## CHCHD10 S55L knock-in versus wild-type mouse heart metabolites at 225 days

At 225 days of age, when the mutant mice are progressing toward cardiomyopathy, polar metabolites in hearts from heterozygous CHCHD10 S55L knock-in mice were compared with those of wild-type controls. Measurements were made by HILIC LC-MS in positive mode. CHCHD10 is a mitochondrial protein whose misfolded mutant form triggers the mitochondrial integrated stress response.

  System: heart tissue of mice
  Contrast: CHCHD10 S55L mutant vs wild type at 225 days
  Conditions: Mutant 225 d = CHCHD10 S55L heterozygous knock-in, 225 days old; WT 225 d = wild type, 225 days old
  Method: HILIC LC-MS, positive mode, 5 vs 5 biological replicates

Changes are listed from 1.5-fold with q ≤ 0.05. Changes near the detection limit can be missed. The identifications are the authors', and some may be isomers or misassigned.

Of 165 compounds compared, 29 were higher and 29 lower in “Mutant 225 d” than in “WT 225 d”.

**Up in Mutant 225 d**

| Metabolite | Fold change | Consistent replicates |
| --- | --- | --- |
| Cystathionine | 8.7x | 5/5 |
| 4-Pyridoxic acid | 6.3x | 5/5 |
| Cystine | 5.1x | 5/5 |
| Aminoadipic acid | 4.7x | 5/5 |
| Proline | 3.7x | 5/5 |
| N-Acetylglucosamine | 3.6x | 5/5 |
| Carnosine | 3.6x | 5/5 |
| Orotic acid | 3.5x | 5/5 |
| Glycine | 3.3x | 5/5 |
| Ribose | 3x | 5/5 |
| Guanosine | 2.9x | 5/5 |
| Glycerophosphocholine | 2.6x | 5/5 |
| Asparagine | 2.3x | 5/5 |
| Serine | 2.2x | 5/5 |
| Threonine | 2.1x | 5/5 |
| Hypotaurine | 2x | 4/5 |
| Phenylalanine | 1.9x | 5/5 |
| Riboflavin | 1.9x | 5/5 |
| 4-Hydroxyproline | 1.9x | 5/5 |
| Ornithine | 1.8x | 5/5 |
| D-2-Hydroxyglutaric acid | 1.8x | 5/5 |
| Valine | 1.8x | 5/5 |
| Guanine | 1.7x | 5/5 |
| Methionine | 1.7x | 5/5 |
| Galactonic acid | 1.7x | 5/5 |
| Sedoheptulose 7-phosphate | 1.6x | 5/5 |
| Kynurenine | 1.6x | 5/5 |
| Isoleucine | 1.6x | 5/5 |
| Betaine | 1.5x | 5/5 |

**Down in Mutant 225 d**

| Metabolite | Fold change | Consistent replicates |
| --- | --- | --- |
| Adenosine | 7.9x | 5/5 |
| NADH | 7.1x | 4/4 |
| CDP-ethanolamine | 5.1x | 5/5 |
| ADP | 4.6x | 5/5 |
| dGDP | 4.6x | 5/5 |
| Deoxyadenosine | 4.4x | 5/5 |
| AMP | 4.2x | 5/5 |
| CMP | 4.2x | 5/5 |
| CDP-choline | 3.8x | 5/5 |
| Adenine | 3.8x | 5/5 |
| N-Acetylaspartylglutamic acid | 3.6x | 5/5 |
| Glyceraldehyde 3-phosphate | 3.6x | 4/4 |
| CAR 16:0 | 3.1x | 5/5 |
| IMP | 2.9x | 5/5 |
| NAD+ | 2.8x | 5/5 |
| CAR 4:0 | 2.2x | 5/5 |
| Phosphoenolpyruvic acid | 2.1x | 5/5 |
| N-Acetylaspartic acid | 2.1x | 5/5 |
| Fructose 6-phosphate | 2.1x | 5/5 |
| UMP | 1.8x | 5/5 |
| Thymidine | 1.7x | 5/5 |
| Glutamine | 1.7x | 5/5 |
| UDP-glucose | 1.7x | 5/5 |
| Carnitine | 1.7x | 5/5 |
| Dimethylglycine | 1.6x | 5/5 |
| 1-Methyladenosine | 1.6x | 5/5 |
| N-Acetylglutamine | 1.6x | 5/5 |
| Nicotinamide | 1.5x | 5/5 |
| Succinic acid | 1.5x | 5/5 |

Cystathionine, cystine, hypotaurine, serine and glycine are raised in mutant hearts, pointing to enhanced transsulfuration and one-carbon metabolism. NADH, NAD+, adenine nucleotides and several glycolytic intermediates are lower, including glyceraldehyde 3-phosphate, phosphoenolpyruvic acid and fructose 6-phosphate. Palmitoylcarnitine is also lower.